mdh1.S – Malate dehydrogenase, Xenopus laevis

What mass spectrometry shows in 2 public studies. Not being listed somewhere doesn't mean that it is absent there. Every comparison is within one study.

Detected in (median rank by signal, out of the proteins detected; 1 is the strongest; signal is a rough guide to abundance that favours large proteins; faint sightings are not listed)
- blastomeres  #20 of 100 (1 study)
- D11 blastomere  #140 of 430 (1 study)

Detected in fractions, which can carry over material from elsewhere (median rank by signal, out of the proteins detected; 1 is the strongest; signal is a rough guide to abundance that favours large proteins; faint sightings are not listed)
- D11 blastomere, aspirated subcellular portion  #170 of 1200 (1 study)